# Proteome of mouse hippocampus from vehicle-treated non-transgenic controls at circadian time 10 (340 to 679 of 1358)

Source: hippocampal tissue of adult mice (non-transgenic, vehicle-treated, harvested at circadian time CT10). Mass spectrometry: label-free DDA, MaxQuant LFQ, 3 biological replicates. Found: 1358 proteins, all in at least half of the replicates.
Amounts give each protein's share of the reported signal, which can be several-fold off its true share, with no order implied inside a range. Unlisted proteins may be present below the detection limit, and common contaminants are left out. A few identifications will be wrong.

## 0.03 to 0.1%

| Symbol | Description |
| --- | --- |
| Anxa6 | Annexin A6 |
| Atp2b2 | Plasma membrane calcium-transporting ATPase 2 |
| Atp5f1d | ATP synthase F(1) complex subunit delta, mitochondrial |
| Atp5me | ATP synthase F(0) complex subunit e, mitochondrial |
| Atp5mf | ATP synthase F(0) complex subunit f, mitochondrial |
| Cand1 | Cullin-associated NEDD8-dissociated protein 1 |
| Cap2 | Adenylyl cyclase-associated protein 2 |
| Cbr1 | Carbonyl reductase [NADPH] 1 |
| Cct3 | T-complex protein 1 subunit gamma |
| Cct5 | T-complex protein 1 subunit epsilon |
| Cplx1 | Complexin-1 |
| Dclk1 | Serine/threonine-protein kinase DCLK1 |
| Ddah1 | N(G),N(G)-dimethylarginine dimethylaminohydrolase 1 |
| Dnajc5 | DnaJ homolog subfamily C member 5 |
| Dpysl4 | Dihydropyrimidinase-related protein 4 |
| Eif4a2 | Eukaryotic initiation factor 4A-II |
| Etfa | Electron transfer flavoprotein subunit alpha, mitochondrial |
| Fasn | Fatty acid synthase |
| Glod4 | Glyoxalase domain-containing protein 4 |
| Gnai1 | Guanine nucleotide-binding protein G(i) subunit alpha-1 |
| Gnaq | Guanine nucleotide-binding protein G(q) subunit alpha |
| Gpd1 | Glycerol-3-phosphate dehydrogenase [NAD(+)], cytoplasmic |
| Hnrnpa1 | Heterogeneous nuclear ribonucleoprotein A1 |
| Hnrnpd | Heterogeneous nuclear ribonucleoprotein D0 |
| Hnrnpl | Heterogeneous nuclear ribonucleoprotein L |
| Hnrnpu | Heterogeneous nuclear ribonucleoprotein U |
| Hspa4l | Heat shock 70 kDa protein 4L |
| Icam5 | Intercellular adhesion molecule 5 |
| Lsamp | Limbic system-associated membrane protein |
| Mapre3 | Microtubule-associated protein RP/EB family member 3 |
| Matr3 | Matrin-3 |
| Myh10 | Myosin-10 |
| Nckap1 | Nck-associated protein 1 |
| Ndufb10 | NADH dehydrogenase [ubiquinone] 1 beta subcomplex subunit 10 |
| Ndufs2 | NADH dehydrogenase [ubiquinone] iron-sulfur protein 2, mitochondrial |
| Ndufs3 | NADH dehydrogenase [ubiquinone] iron-sulfur protein 3, mitochondrial |
| Nebl | LIM zinc-binding domain-containing Nebulette |
| Nefh | Neurofilament heavy polypeptide |
| Nipsnap1 | Protein NipSnap homolog 1 |
| Ogdhl | 2-oxoglutarate dehydrogenase-like, mitochondrial |
| Pcbp1 | Poly(rC)-binding protein 1 |
| Phb2 | Prohibitin-2 |
| Phgdh | D-3-phosphoglycerate dehydrogenase |
| Phyhip | Phytanoyl-CoA hydroxylase-interacting protein |
| Ppm1e | Protein phosphatase 1E |
| Ppp2ca | Serine/threonine-protein phosphatase 2A catalytic subunit alpha isoform |
| Prkcb | Protein kinase C beta type |
| Psap | Prosaposin |
| Psd3 | PH and SEC7 domain-containing protein 3 |
| Qdpr | Dihydropteridine reductase |
| Rab1a | Ras-related protein Rab-1A |
| Rap1gds1 | Rap1 GTPase-GDP dissociation stimulator 1 |
| Rhoa/Rhoc | Transforming protein RhoA |
| Rtn4 | Reticulon-4 |
| Septin6 | Septin-6 |
| Slc25a11 | Mitochondrial 2-oxoglutarate/malate carrier protein |
| Srcin1 | SRC kinase signaling inhibitor 1 |
| Syngr3 | Synaptogyrin-3 |
| Tceal3 | Transcription elongation factor A protein-like 3 |
| Tf | Serotransferrin |
| Tpm1 | Tropomyosin 1, alpha |
| Uqcrfs1 | Cytochrome b-c1 complex subunit Rieske, mitochondrial |

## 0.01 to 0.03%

| Gene | Description |
| --- | --- |
| Abi1 | Abl interactor 1 |
| Acadl | Long-chain specific acyl-CoA dehydrogenase, mitochondrial |
| Acot13 | Acyl-coenzyme A thioesterase 13 |
| Actn4 | Alpha-actinin-4 |
| Actr1b | Beta-centractin |
| Actr3b | Actin-related protein 3B |
| Add3 | Gamma-adducin |
| Ak4 | Adenylate kinase 4, mitochondrial |
| Akr1a1 | Aldo-keto reductase family 1 member A1 |
| Akr1b1 | Aldo-keto reductase family 1 member B1 |
| Aldh1l1 | Cytosolic 10-formyltetrahydrofolate dehydrogenase |
| Aldh2 | Aldehyde dehydrogenase, mitochondrial |
| Aldh6a1 | Methylmalonate-semialdehyde/malonate-semialdehyde dehydrogenase [acylating], mitochondrial |
| Anks1b | Ankyrin repeat and sterile alpha motif domain-containing protein 1B |
| Anp32a/Anp32c | Acidic leucine-rich nuclear phosphoprotein 32 family member A |
| Anxa5 | Annexin A5 |
| Anxa7 | Annexin A7 |
| Ap2s1 | AP-2 complex subunit sigma |
| Apoa1 | Apolipoprotein A-I |
| Apoe | Apolipoprotein E |
| Arhgdia | Rho GDP-dissociation inhibitor 1 |
| Arpc5 | Actin-related protein 2/3 complex subunit 5 |
| Arpc5l | Actin-related protein 2/3 complex subunit 5-like protein |
| Asrgl1 | Isoaspartyl peptidase/L-asparaginase |
| Atp2b3 | Calcium-transporting ATPase |
| Atp5mg | ATP synthase F(0) complex subunit g, mitochondrial |
| Atp6v0c | V-type proton ATPase 16 kDa proteolipid subunit c |
| Atp6v1d | V-type proton ATPase subunit D |
| Atp6v1f | V-type proton ATPase subunit F |
| Auh | Methylglutaconyl-CoA hydratase, mitochondrial |
| Baiap2 | BAR/IMD domain-containing adapter protein 2 |
| Bdh1 | D-beta-hydroxybutyrate dehydrogenase, mitochondrial |
| Bphl | Serine hydrolase BPHL |
| Bpnt1 | 3'(2'),5'-bisphosphate nucleotidase 1 |
| Brk1 | Protein BRICK1 |
| Bsg | Basigin |
| Cacng8 | Voltage-dependent calcium channel gamma-8 subunit |
| Cadm3 | Cell adhesion molecule 3 |
| Camk1d | Calcium/calmodulin-dependent protein kinase type 1D |
| Caskin1 | Caskin-1 |
| Cct4 | T-complex protein 1 subunit delta |
| Cct7 | T-complex protein 1 subunit eta |
| Cct8 | T-complex protein 1 subunit theta |
| Cd81 | CD81 antigen |
| Cdc42 | Cell division control protein 42 homolog |
| Chchd3 | MICOS complex subunit Mic19 |
| Chchd6 | MICOS complex subunit Mic25 |
| Cmpk1 | UMP-CMP kinase |
| Cnrip1 | CB1 cannabinoid receptor-interacting protein 1 |
| Cntnap1 | Contactin-associated protein 1 |
| Cops4 | COP9 signalosome complex subunit 4 |
| Coro1b | Coronin-1B |
| Coro1c | Coronin-1C |
| Coro2b | Coronin-2B |
| Cotl1 | Coactosin-like protein |
| Cox7a2 | Cytochrome c oxidase subunit 7A2, mitochondrial |
| Cpe | Carboxypeptidase E |
| Cracdl | Capping protein inhibiting regulator of actin like |
| Csnk2a1 | Casein kinase II subunit alpha |
| Ctbp1 | C-terminal-binding protein 1 |
| Ctnna2 | Catenin alpha-2 |
| Ctnnb1 | Catenin beta-1 |
| Ctsb | Cathepsin B |
| Ctsd | Cathepsin D |
| Dbnl | Drebrin-like protein |
| Dctn1 | Dynactin subunit 1 |
| Dctn2 | Dynactin subunit 2 |
| Ddt | D-dopachrome decarboxylase |
| Ddx3x/D1Pas1 | ATP-dependent RNA helicase DDX3X |
| Ddx5 | Probable ATP-dependent RNA helicase DDX5 |
| Dlg2 | Disks large homolog 2 |
| Dlg3 | Disks large homolog 3 |
| Dlst | Dihydrolipoyllysine-residue succinyltransferase component of 2-oxoglutarate dehydrogenase complex, mitochondrial |
| Dnajc6 | Auxilin |
| Dpp6 | A-type potassium channel modulatory protein DPP6 |
| Dusp3 | Dual specificity protein phosphatase 3 |
| Dynll2 | Dynein light chain 2, cytoplasmic |
| Echs1 | Enoyl-CoA hydratase, mitochondrial |
| Eef1g | Elongation factor 1-gamma |
| Efhd2 | EF-hand domain-containing protein D2 |
| Ehd3 | EH domain-containing protein 3 |
| Eif4b | Eukaryotic translation initiation factor 4B |
| Eif4h | Eukaryotic translation initiation factor 4H |
| Epb41l2 | Band 4.1-like protein 2 |
| Epn1 | Epsin-1 |
| Erc2 | ERC protein 2 |
| Esd | S-formylglutathione hydrolase |
| Ezr | Ezrin |
| Flot1 | Flotillin-1 |
| Fth1 | Ferritin heavy chain |
| Gja1 | Gap junction alpha-1 protein |
| Gmfb | Glia maturation factor beta |
| Gnb5 | Guanine nucleotide-binding protein subunit beta-5 |
| Gng2 | Guanine nucleotide-binding protein G(I)/G(S)/G(O) subunit gamma-2 |
| Gprin1 | G protein-regulated inducer of neurite outgrowth 1 |
| Grb2 | Growth factor receptor-bound protein 2 |
| Gria1 | Glutamate receptor |
| Gstm5 | Glutathione S-transferase Mu 5 |
| H1-0 | Histone H1.0 |
| H1-3 | Histone H1.3 |
| H2ac20/Hist2h2aa1 | Histone H2A type 2-C |
| Hadha | Trifunctional enzyme subunit alpha, mitochondrial |
| Hagh | Hydroxyacylglutathione hydrolase, mitochondrial |
| Hdhd2 | Haloacid dehalogenase-like hydrolase domain-containing protein 2 |
| Hnrnpc | Heterogeneous nuclear ribonucleoproteins C1/C2 |
| Hnrnph1 | Heterogeneous nuclear ribonucleoprotein H |
| Homer1 | Homer protein homolog 1 |
| Hpcal4 | Hippocalcin-like protein 4 |
| Hsp90b1 | Endoplasmin |
| Hspa2 | Heat shock-related 70 kDa protein 2 |
| Idh1 | Isocitrate dehydrogenase [NADP] cytoplasmic |
| Idh2 | Isocitrate dehydrogenase [NADP], mitochondrial |
| Igsf8 | Immunoglobulin superfamily member 8 |
| Impa1 | Inositol monophosphatase 1 |
| Itpka | Inositol-trisphosphate 3-kinase A |
| Ivd | Isovaleryl-CoA dehydrogenase, mitochondrial |
| Kcnab2 | Voltage-gated potassium channel subunit beta-2 |
| Kctd12 | BTB/POZ domain-containing protein KCTD12 |
| Kgd4 | Alpha-ketoglutarate dehydrogenase component 4 |
| Kif5c | Kinesin heavy chain isoform 5C |
| Kpnb1 | Importin subunit beta-1 |
| Lap3 | Cytosol aminopeptidase |
| Lasp1 | LIM and SH3 domain protein 1 |
| Lgi1 | Leucine-rich glioma-inactivated protein 1 |
| Lin7a | Protein lin-7 homolog A |
| Lmna | Prelamin-A/C |
| Lxn | Latexin |
| Ly6h | Lymphocyte antigen 6H |
| Mag | Myelin-associated glycoprotein |
| Map1lc3a | Microtubule-associated protein 1 light chain 3 alpha |
| Map1lc3b | Microtubule-associated protein 1 light chain 3 beta |
| Mapre2 | Microtubule-associated protein RP/EB family member 2 |
| Marcks | Myristoylated alanine-rich C-kinase substrate |
| Me3 | NADP-dependent malic enzyme, mitochondrial |
| Mgll | Monoglyceride lipase |
| Mobp | Myelin-associated oligodendrocyte basic protein |
| Mog | Myelin-oligodendrocyte glycoprotein |
| Mpp2 | MAGUK p55 subfamily member 2 |
| Mtch2 | Mitochondrial carrier homolog 2 |
| Mtnd5 | NADH-ubiquinone oxidoreductase chain 5 |
| Myef2 | Myelin expression factor 2 |
| Myl6 | Myosin light polypeptide 6 |
| Myo5a | Unconventional myosin-Va |
| Napa | Alpha-soluble NSF attachment protein |
| Naxe | NAD(P)H-hydrate epimerase |
| Ncl | Nucleolin |
| Ndufa12 | NADH dehydrogenase [ubiquinone] 1 alpha subcomplex subunit 12 |
| Ndufa5 | NADH dehydrogenase [ubiquinone] 1 alpha subcomplex subunit 5 |
| Ndufa6 | NADH dehydrogenase [ubiquinone] 1 alpha subcomplex subunit 6 |
| Ndufa7 | NADH dehydrogenase [ubiquinone] 1 alpha subcomplex subunit 7 |
| Ndufa9 | NADH dehydrogenase [ubiquinone] 1 alpha subcomplex subunit 9, mitochondrial |
| Ndufb9 | NADH dehydrogenase [ubiquinone] 1 beta subcomplex subunit 9 |
| Ndufs5 | NADH dehydrogenase [ubiquinone] iron-sulfur protein 5 |
| Ndufs8 | NADH dehydrogenase [ubiquinone] iron-sulfur protein 8, mitochondrial |
| Ndufv2 | NADH dehydrogenase [ubiquinone] flavoprotein 2, mitochondrial |
| Nherf1 | Na(+)/H(+) exchange regulatory cofactor NHE-RF1 |
| Nipsnap2 | Protein NipSnap homolog 2 |
| Npm1 | Nucleophosmin |
| Nrcam | Neuronal cell adhesion molecule |
| Nsfl1c | NSFL1 cofactor p47 |
| Nt5dc3 | 5'-nucleotidase domain-containing protein 3 |
| Ntm | Neurotrimin |
| Ola1 | Obg-like ATPase 1 |
| Omg | Oligodendrocyte-myelin glycoprotein |
| Pabpc1 | Polyadenylate-binding protein 1 |
| Pafah1b1 | Platelet-activating factor acetylhydrolase IB subunit beta |
| Pafah1b2 | Platelet-activating factor acetylhydrolase IB subunit alpha2 |
| Pak1 | Serine/threonine-protein kinase PAK 1 |
| Palm | Paralemmin-1 |
| Pc | Pyruvate carboxylase, mitochondrial |
| Pcbp2/Pcbp3 | Poly(rC)-binding protein 2 |
| Pcdh1 | Protocadherin 1 |
| Pclo | Protein piccolo |
| Pcmt1 | Protein-L-isoaspartate(D-aspartate) O-methyltransferase |
| Pcp4 | Calmodulin regulator protein PCP4 |
| Pcsk1n | ProSAAS |
| Pdhx | Pyruvate dehydrogenase protein X component, mitochondrial |
| Pdxk | Pyridoxal kinase |
| Pdxp | Chronophin |
| Pea15 | Astrocytic phosphoprotein PEA-15 |
| Pgm1 | Phosphoglucomutase-1 |
| Phf24 | PHD finger protein 24 |
| Phyhipl | Phytanoyl-CoA hydroxylase-interacting protein-like |
| Pip5k1c | Phosphatidylinositol 4-phosphate 5-kinase type-1 gamma |
| Pitpna | Phosphatidylinositol transfer protein alpha isoform |
| Ppa1 | Inorganic pyrophosphatase |
| Ppid | Peptidyl-prolyl cis-trans isomerase D |
| Ppp1cb | Serine/threonine-protein phosphatase PP1-beta catalytic subunit |
| Ppp1r7 | Protein phosphatase 1 regulatory subunit 7 |
| Ppp1r9b | Neurabin-2 |
| Ppp2r2a | Serine/threonine-protein phosphatase 2A 55 kDa regulatory subunit B alpha isoform |
| Ppp3cb | Serine/threonine-protein phosphatase 2B catalytic subunit beta isoform |
| Prdx3 | Thioredoxin-dependent peroxide reductase, mitochondrial |
| Prkaca | cAMP-dependent protein kinase catalytic subunit alpha |
| Prkar2a | cAMP-dependent protein kinase type II-alpha regulatory subunit |
| Prkce | Protein kinase C epsilon type |
| Prps1 | Ribose-phosphate pyrophosphokinase 1 |
| Prrt2 | Proline-rich transmembrane protein 2 |
| Psat1 | Phosphoserine aminotransferase |
| Psma1 | Proteasome subunit alpha type-1 |
| Psma2 | Proteasome subunit alpha type-2 |
| Psma3 | Proteasome subunit alpha type-3 |
| Psma4 | Proteasome subunit alpha type-4 |
| Psma5 | Proteasome subunit alpha type-5 |
| Psma6 | Proteasome subunit alpha type-6 |
| Psma7/Psma8 | Proteasome subunit alpha type-7 |
| Psmb6 | Proteasome subunit beta type-6 |
| Ptges3 | Prostaglandin E synthase 3 |
| Ptk2b | Protein-tyrosine kinase 2-beta |
| Ptprz1 | Receptor-type tyrosine-protein phosphatase zeta |
| Pura | Transcriptional activator protein Pur-alpha |
| Rab10 | Ras-related protein Rab-10 |
| Rab11b/Rab11a | Ras-related protein Rab-11B |
| Rab5c | Ras-related protein Rab-5C |
| Rab7a | Ras-related protein Rab-7a |
| Rack1 | Small ribosomal subunit protein RACK1 |
| Rala | Ras-related protein Ral-A |
| Ranbp1 | Ran-specific GTPase-activating protein |
| Rap1a | Ras-related protein Rap-1A |
| Reep5 | Receptor expression-enhancing protein 5 |
| Rhob | Rho-related GTP-binding protein RhoB |
| Rida | 2-iminobutanoate/2-iminopropanoate deaminase |
| Rpl13 | Large ribosomal subunit protein eL13 |
| Rpl18 | Large ribosomal subunit protein eL18 |
| Rpl4 | Large ribosomal subunit protein uL4 |
| Rpl7a | Large ribosomal subunit protein eL8 |
| Rplp0 | Large ribosomal subunit protein uL10 |
| Rplp2 | Large ribosomal subunit protein P2 |
| Rps2 | Small ribosomal subunit protein uS5 |
| Rps27a/Uba52/Ubb/… | Ubiquitin-ribosomal protein eS31 fusion protein |
| Rps3a | Small ribosomal subunit protein eS1 |
| Rps4x | Small ribosomal subunit protein eS4 |
| Rps8 | Small ribosomal subunit protein eS8 |
| Rpsa | Small ribosomal subunit protein uS2 |
| Rtn3 | Reticulon-3 |
| Rufy3 | Protein RUFY3 |
| S100a1 | Protein S100-A1 |
| S100b | Protein S100-B |
| Scamp1 | Secretory carrier-associated membrane protein 1 |
| Scrn1 | Secernin-1 |
| Serbp1 | SERPINE1 mRNA-binding protein 1 |
| Sfpq | Splicing factor, proline- and glutamine-rich |
| Sfxn3 | Sideroflexin-3 |
| Sgip1 | SH3-containing GRB2-like protein 3-interacting protein 1 |
| Sgta | Small glutamine-rich tetratricopeptide repeat-containing protein alpha |
| Sh3bgrl3 | SH3 domain-binding glutamic acid-rich-like protein 3 |
| Sirpa | Tyrosine-protein phosphatase non-receptor type substrate 1 |
| Skp1 | S-phase kinase-associated protein 1 |
| Slc4a4 | Electrogenic sodium bicarbonate cotransporter 1 |
| Slc6a11 | Sodium- and chloride-dependent GABA transporter 3 |
| Spr | Sepiapterin reductase |
| Srr | Serine racemase |
| Stmn1 | Stathmin |
| Stx1a | Syntaxin-1A |
| Sv2b | Synaptic vesicle glycoprotein 2B |
| Syngr1 | Synaptogyrin-1 |
| Synpo | Synaptopodin |
| Tcp1 | T-complex protein 1 subunit alpha |
| Timm9 | Mitochondrial import inner membrane translocase subunit Tim9 |
| Tmod2 | Tropomodulin-2 |
| Tmsb10 | Thymosin beta-10 |
| Tomm70 | Mitochondrial import receptor subunit TOM70 |
| Tpt1 | Translationally-controlled tumor protein |
| Ttyh1 | Protein tweety homolog 1 |
| Tubb2b | Tubulin beta-2B chain |
| Txn | Thioredoxin |
| Ube2v2 | Ubiquitin-conjugating enzyme E2 variant 2 |
| Ugp2 | UTP--glucose-1-phosphate uridylyltransferase |
| Uqcr10 | Cytochrome b-c1 complex subunit 9 |
| Uqcrh | Cytochrome b-c1 complex subunit 6, mitochondrial |
| Uqcrq | Cytochrome b-c1 complex subunit 8 |
| Vapa | Vesicle-associated membrane protein-associated protein A |
| Vcan | Versican core protein |
| Vim | Vimentin |
| Vps35 | Vacuolar protein sorting-associated protein 35 |
| Wasf1 | Actin-binding protein WASF1 |
| Wdr7 | WD repeat-containing protein 7 |
| Wipf3 | WAS/WASL-interacting protein family member 3 |